## Protein abundance in human U2OS T-REx cells carrying uninduced FLAG-HA-FAM134A [1-291 of 4668]

Whole-cell proteome of human U2OS osteosarcoma cells that stably carry a doxycycline-inducible FLAG-HA-tagged FAM134A (RETREG2) transgene, sampled without doxycycline. FAM134A is a reticulon-homology-domain protein of the ER membrane that binds LC3/GABARAP proteins through an LC3-interacting region and can act as a receptor for ER-phagy.

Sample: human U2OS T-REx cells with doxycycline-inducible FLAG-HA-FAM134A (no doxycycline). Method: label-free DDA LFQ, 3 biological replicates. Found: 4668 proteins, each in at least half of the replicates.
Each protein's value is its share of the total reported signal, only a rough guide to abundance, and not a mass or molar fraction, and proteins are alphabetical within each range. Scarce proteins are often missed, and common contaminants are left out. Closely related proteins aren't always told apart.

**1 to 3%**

| Symbol | Protein |
| --- | --- |
| ACTG1 | Actin, cytoplasmic 2 |
| AHNAK | Neuroblast differentiation-associated protein AHNAK |
| ANXA2/ANXA2P2 | Annexin A2 |
| EEF1A1/EEF1A1P5 | Elongation factor 1-alpha 1 |
| EEF2 | Elongation factor 2 |
| ENO1 | Alpha-enolase |
| FLNA | Filamin-A |
| GAPDH | Glyceraldehyde-3-phosphate dehydrogenase |
| HSP90AB1 | Heat shock protein HSP 90-beta |
| HSPA8 | Heat shock cognate 71 kDa protein |
| MYH9 | Myosin-9 |
| PKM | Pyruvate kinase PKM |
| TUBA1C | Tubulin alpha-1C chain |
| TUBB4B | Tubulin beta-4B chain |

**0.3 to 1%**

| Symbol | Description |
| --- | --- |
| ALDOA | Fructose-bisphosphate aldolase A |
| ANXA1 | Annexin A1 |
| ANXA5 | Annexin A5 |
| ATP5F1B | ATP synthase F(1) complex subunit beta, mitochondrial |
| CCT2 | T-complex protein 1 subunit beta |
| CCT3 | T-complex protein 1 subunit gamma |
| CCT5 | T-complex protein 1 subunit epsilon |
| CCT8 | T-complex protein 1 subunit theta |
| CFL1 | Cofilin-1 |
| CLTC | Clathrin heavy chain 1 |
| EEF1G | Elongation factor 1-gamma |
| EIF4A1 | Eukaryotic initiation factor 4A-I |
| EZR | Ezrin |
| FASN | Fatty acid synthase |
| FKBP4 | Peptidyl-prolyl cis-trans isomerase FKBP4 |
| HSP90AA1 | Heat shock protein HSP 90-alpha |
| HSPA4 | Heat shock 70 kDa protein 4 |
| HSPA9 | Stress-70 protein, mitochondrial |
| HSPB1 | Heat shock protein beta-1 |
| HSPD1 | 60 kDa heat shock protein, mitochondrial |
| LDHA | L-lactate dehydrogenase A chain |
| LDHB | L-lactate dehydrogenase B chain |
| MTHFD1 | C-1-tetrahydrofolate synthase, cytoplasmic |
| NME2 | Nucleoside diphosphate kinase B |
| PFN1 | Profilin-1 |
| PGAM1 | Phosphoglycerate mutase 1 |
| PGK1 | Phosphoglycerate kinase 1 |
| PLEC | Plectin |
| PPIA | Peptidyl-prolyl cis-trans isomerase A |
| PRDX1 | Peroxiredoxin-1 |
| RAN | GTP-binding nuclear protein Ran |
| SFN | 14-3-3 protein sigma |
| STIP1 | Stress-induced-phosphoprotein 1 |
| TAGLN2 | Transgelin-2 |
| TLN1 | Talin-1 |
| TPI1 | Triosephosphate isomerase |
| VCP | Transitional endoplasmic reticulum ATPase |
| YWHAZ | 14-3-3 protein zeta/delta |

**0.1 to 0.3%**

| Gene | Protein name |
| --- | --- |
| AARS1 | Alanine--tRNA ligase, cytoplasmic |
| ACLY | ATP-citrate synthase |
| ACTC1/ACTA1/ACTG2/… | Actin, alpha cardiac muscle 1 |
| ACTN1 | Alpha-actinin-1 |
| AHCY | Adenosylhomocysteinase |
| ANXA6 | Annexin A6 |
| ARHGDIA | Rho GDP-dissociation inhibitor 1 |
| ATP5F1A | ATP synthase F(1) complex subunit alpha, mitochondrial |
| CAD | Multifunctional protein CAD |
| CALR | Calreticulin |
| CAP1 | Adenylyl cyclase-associated protein 1 |
| CCT4 | T-complex protein 1 subunit delta |
| CCT6A | T-complex protein 1 subunit zeta |
| CCT7 | T-complex protein 1 subunit eta |
| CLIC1 | Chloride intracellular channel protein 1 |
| CLIC4 | Chloride intracellular channel protein 4 |
| CNDP2 | Cytosolic non-specific dipeptidase |
| CS | Citrate synthase, mitochondrial |
| CSE1L | Exportin-2 |
| DARS1 | Aspartate--tRNA ligase, cytoplasmic |
| DDB1 | DNA damage-binding protein 1 |
| DHRS2 | Dehydrogenase/reductase SDR family member 2, mitochondrial |
| DYNC1H1 | Cytoplasmic dynein 1 heavy chain 1 |
| EEF1A2 | Elongation factor 1-alpha 2 |
| EEF1D | Elongation factor 1-delta |
| EIF2S1 | Eukaryotic translation initiation factor 2 subunit 1 |
| EIF3A | Eukaryotic translation initiation factor 3 subunit A |
| EIF3B | Eukaryotic translation initiation factor 3 subunit B |
| EIF5A/EIF5AL1/EIF5A2 | Eukaryotic translation initiation factor 5A-1 |
| EPRS1 | Bifunctional glutamate/proline--tRNA ligase |
| FABP5 | Fatty acid-binding protein 5 |
| FLNB | Filamin-B |
| FSCN1 | Fascin |
| G6PD | Glucose-6-phosphate 1-dehydrogenase |
| GANAB | Neutral alpha-glucosidase AB |
| GARS1 | Glycine--tRNA ligase |
| GART | Trifunctional purine biosynthetic protein adenosine-3 |
| GCN1 | Stalled ribosome sensor GCN1 |
| GDI2 | Rab GDP dissociation inhibitor beta |
| GOT2 | Aspartate aminotransferase, mitochondrial |
| GPI | Glucose-6-phosphate isomerase |
| GSTP1 | Glutathione S-transferase P |
| HADHA | Trifunctional enzyme subunit alpha, mitochondrial |
| HMGB1/HMGB1P1 | High mobility group protein B1 |
| HMGCS1 | Hydroxymethylglutaryl-CoA synthase, cytoplasmic |
| HNRNPK | Heterogeneous nuclear ribonucleoprotein K |
| HNRNPM | Heterogeneous nuclear ribonucleoprotein M |
| HNRNPU | Heterogeneous nuclear ribonucleoprotein U |
| HSP90B1 | Endoplasmin |
| HSPA1B/HSPA1A | Heat shock 70 kDa protein 1B |
| HSPA5 | Endoplasmic reticulum chaperone BiP |
| HSPE1 | 10 kDa heat shock protein, mitochondrial |
| HSPH1 | Heat shock protein 105 kDa |
| IMPDH2 | Inosine-5'-monophosphate dehydrogenase 2 |
| IQGAP1 | Ras GTPase-activating-like protein IQGAP1 |
| KARS1 | Lysine--tRNA ligase |
| KPNA2 | Importin subunit alpha-1 |
| KPNB1 | Importin subunit beta-1 |
| KRT18 | Keratin, type I cytoskeletal 18 |
| KRT8 | Keratin, type II cytoskeletal 8 |
| LASP1 | LIM and SH3 domain protein 1 |
| LGALS1 | Galectin-1 |
| LRPPRC | Leucine-rich PPR motif-containing protein, mitochondrial |
| MAGEA4 | Melanoma-associated antigen 4 |
| MAP4 | Microtubule-associated protein 4 |
| MDH1 | Malate dehydrogenase, cytoplasmic |
| MDH2 | Malate dehydrogenase, mitochondrial |
| MSN | Moesin |
| MYL6 | Myosin light polypeptide 6 |
| NAP1L1 | Nucleosome assembly protein 1-like 1 |
| NASP | Nuclear autoantigenic sperm protein |
| NCL | Nucleolin |
| NPM1 | Nucleophosmin |
| P4HB | Protein disulfide-isomerase |
| PA2G4 | Proliferation-associated protein 2G4 |
| PABPC1/PABPC3 | Polyadenylate-binding protein 1 |
| PAICS | Bifunctional phosphoribosylaminoimidazole carboxylase/phosphoribosylaminoimidazole succinocarboxamide synthetase |
| PCBP1 | Poly(rC)-binding protein 1 |
| PDIA3 | Protein disulfide-isomerase A3 |
| PDIA6 | Protein disulfide-isomerase A6 |
| PGD | 6-phosphogluconate dehydrogenase, decarboxylating |
| PHB1 | Prohibitin 1 |
| PHB2 | Prohibitin-2 |
| PPA1 | Inorganic pyrophosphatase |
| PPIB | Peptidyl-prolyl cis-trans isomerase B |
| PPP2R1A | Serine/threonine-protein phosphatase 2A 65 kDa regulatory subunit A alpha isoform |
| PRDX6 | Peroxiredoxin-6 |
| PRKDC | DNA-dependent protein kinase catalytic subunit |
| PSMD2 | 26S proteasome non-ATPase regulatory subunit 2 |
| QARS1 | Glutamine--tRNA ligase |
| RPL10 | Large ribosomal subunit protein uL16 |
| RPL3 | Large ribosomal subunit protein uL3 |
| RPL4 | Large ribosomal subunit protein uL4 |
| RPL5 | Large ribosomal subunit protein uL18 |
| RPS27A | Ubiquitin-ribosomal protein eS31 fusion protein |
| RPS3 | Small ribosomal subunit protein uS3 |
| RPS3A | Small ribosomal subunit protein eS1 |
| RPS4X | Small ribosomal subunit protein eS4, X isoform |
| SET | Protein SET |
| SHMT2 | Serine hydroxymethyltransferase, mitochondrial |
| SLC25A5 | ADP/ATP translocase 2 |
| SOD1 | Superoxide dismutase [Cu-Zn] |
| STMN1 | Stathmin |
| TARS1 | Threonine--tRNA ligase 1, cytoplasmic |
| TCP1 | T-complex protein 1 subunit alpha |
| TFRC | Transferrin receptor protein 1 |
| TKT | Transketolase |
| TPM1 | Tropomyosin alpha-1 chain |
| TPM3 | Tropomyosin alpha-3 chain |
| TPT1 | Translationally-controlled tumor protein |
| TRIM28 | Transcription intermediary factor 1-beta |
| TUBA1B | Tubulin alpha-1B chain |
| TUBB | Tubulin beta chain |
| TUBB2B | Tubulin beta-2B chain |
| TUBB6 | Tubulin beta-6 chain |
| TUFM | Elongation factor Tu, mitochondrial |
| TYMS | Thymidylate synthase |
| UBA1 | Ubiquitin-like modifier-activating enzyme 1 |
| USP5 | Ubiquitin carboxyl-terminal hydrolase 5 |
| VCL | Vinculin |
| XRCC5 | X-ray repair cross-complementing protein 5 |
| XRCC6 | X-ray repair cross-complementing protein 6 |
| YWHAB | 14-3-3 protein beta/alpha |
| YWHAE | 14-3-3 protein epsilon |
| YWHAQ | 14-3-3 protein theta |

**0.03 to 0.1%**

| Symbol | Protein |
| --- | --- |
| ACTR1A | Alpha-centractin |
| AHSA1 | Activator of 90 kDa heat shock protein ATPase homolog 1 |
| ANP32A | Acidic leucine-rich nuclear phosphoprotein 32 family member A |
| ATIC | Bifunctional purine biosynthesis protein ATIC |
| ATP1A1 | Sodium/potassium-transporting ATPase subunit alpha-1 |
| CACYBP | Calcyclin-binding protein |
| CALM2 | Calmodulin |
| CANX | Calnexin |
| CHORDC1 | Cysteine and histidine-rich domain-containing protein 1 |
| CNN3 | Calponin-3 |
| COPA | Coatomer subunit alpha |
| CTPS1 | CTP synthase 1 |
| DDX39B | Spliceosome RNA helicase DDX39B |
| DNAJA1 | DnaJ homolog subfamily A member 1 |
| DNM1L | Dynamin-1-like protein |
| DPYSL2 | Dihydropyrimidinase-related protein 2 |
| EEF1B2 | Elongation factor 1-beta |
| EIF4G1 | Eukaryotic translation initiation factor 4 gamma 1 |
| FH | Fumarate hydratase, mitochondrial |
| FUBP1 | Far upstream element-binding protein 1 |
| GLS | Glutaminase kidney isoform, mitochondrial |
| GMPS | GMP synthase [glutamine-hydrolyzing] |
| GOT1 | Aspartate aminotransferase, cytoplasmic |
| GSTO1 | Glutathione S-transferase omega-1 |
| HADHB | Trifunctional enzyme subunit beta, mitochondrial |
| HNRNPD | Heterogeneous nuclear ribonucleoprotein D0 |
| IARS1 | Isoleucine--tRNA ligase, cytoplasmic |
| IL18 | Interleukin-18 |
| IPO5 | Importin-5 |
| IPO7 | Importin-7 |
| ITGB1 | Integrin beta-1 |
| LARS1 | Leucine--tRNA ligase, cytoplasmic |
| LMNA | Prelamin-A/C |
| MCM4 | DNA replication licensing factor MCM4 |
| MIF | Macrophage migration inhibitory factor |
| MT2A | Metallothionein-2 |
| NONO | Non-POU domain-containing octamer-binding protein |
| NPEPPS | Puromycin-sensitive aminopeptidase |
| NUDC | Nuclear migration protein nudC |
| PARK7 | Parkinson disease protein 7 |
| PCNA | Proliferating cell nuclear antigen |
| PDCD6IP | Programmed cell death 6-interacting protein |
| PEA15 | Astrocytic phosphoprotein PEA-15 |
| PEBP1 | Phosphatidylethanolamine-binding protein 1 |
| PFAS | Phosphoribosylformylglycinamidine synthase |
| PHGDH | D-3-phosphoglycerate dehydrogenase |
| PLIN3 | Perilipin-3 |
| PRDX2 | Peroxiredoxin-2 |
| PRDX5 | Peroxiredoxin-5, mitochondrial |
| PRKCSH | Glucosidase 2 subunit beta |
| PSMA1 | Proteasome subunit alpha type-1 |
| PSMA5 | Proteasome subunit alpha type-5 |
| PSMA6 | Proteasome subunit alpha type-6 |
| PSMA7 | Proteasome subunit alpha type-7 |
| PSMC2 | 26S proteasome regulatory subunit 7 |
| PSMC3 | 26S proteasome regulatory subunit 6A |
| PSMC4 | 26S proteasome regulatory subunit 6B |
| PSMC6 | 26S proteasome regulatory subunit 10B |
| PSMD1 | 26S proteasome non-ATPase regulatory subunit 1 |
| PSMD11 | 26S proteasome non-ATPase regulatory subunit 11 |
| PSME1 | Proteasome activator complex subunit 1 |
| PSME2 | Proteasome activator complex subunit 2 |
| PTBP1 | Polypyrimidine tract-binding protein 1 |
| PTGES3 | Prostaglandin E synthase 3 |
| RAB1A | Ras-related protein Rab-1A |
| RACK1 | Small ribosomal subunit protein RACK1 |
| RANBP1 | Ran-specific GTPase-activating protein |
| RANGAP1 | Ran GTPase-activating protein 1 |
| RARS1 | Arginine--tRNA ligase, cytoplasmic |
| RBBP4 | Histone-binding protein RBBP4 |
| RECQL | ATP-dependent DNA helicase Q1 |
| RHOC | Rho-related GTP-binding protein RhoC |
| RPL10A | Large ribosomal subunit protein uL1 |
| RPL11 | Large ribosomal subunit protein uL5 |
| RPL17 | Large ribosomal subunit protein uL22 |
| RPL18 | Large ribosomal subunit protein eL18 |
| RPL6 | Large ribosomal subunit protein eL6 |
| RPL7 | Large ribosomal subunit protein uL30 |
| RPL7A | Large ribosomal subunit protein eL8 |
| RPL8 | Large ribosomal subunit protein uL2 |
| RPLP0 | Large ribosomal subunit protein uL10 |
| RPN1 | Dolichyl-diphosphooligosaccharide--protein glycosyltransferase subunit 1 |
| RPS11 | Small ribosomal subunit protein uS17 |
| RPS12 | Small ribosomal subunit protein eS12 |
| RPS16 | Small ribosomal subunit protein uS9 |
| RPS18 | Small ribosomal subunit protein uS13 |
| RPS2 | Small ribosomal subunit protein uS5 |
| RPS5 | Small ribosomal subunit protein uS7 |
| RPS6 | Small ribosomal subunit protein eS6 |
| RPS7 | Small ribosomal subunit protein eS7 |
| RPS8 | Small ribosomal subunit protein eS8 |
| RPS9 | Small ribosomal subunit protein uS4 |
| RPSA | Small ribosomal subunit protein uS2 |
| S100A10 | Protein S100-A10 |
| S100A11 | Protein S100-A11 |
| SEPTIN9 | Septin-9 |
| SERPINH1 | Serpin H1 |
| SLC25A3 | Solute carrier family 25 member 3 |
| SLC3A2 | Amino acid transporter heavy chain SLC3A2 |
| SPTBN1 | Spectrin beta chain, non-erythrocytic 1 |
| SSB | Lupus La protein |
| ST13 | Hsc70-interacting protein |
| STRAP | Serine-threonine kinase receptor-associated protein |
| SUB1 | Activated RNA polymerase II transcriptional coactivator p15 |
| TGM2 | Protein-glutamine gamma-glutamyltransferase 2 |
| TMSB10 | Thymosin beta-10 |
| TUBB8 | Tubulin beta-8 chain |
| TXNRD1 | Thioredoxin reductase 1, cytoplasmic |
| VARS1 | Valine--tRNA ligase |
| VIM | Vimentin |
| WDR1 | WD repeat-containing protein 1 |
| XPO1 | Exportin-1 |
| YARS1 | Tyrosine--tRNA ligase, cytoplasmic |
| YWHAG | 14-3-3 protein gamma |

The ranking is dominated by actin, tubulins, glycolytic enzymes, translation elongation factors and heat-shock chaperones, consistent with a whole-cell extract of a proliferating line.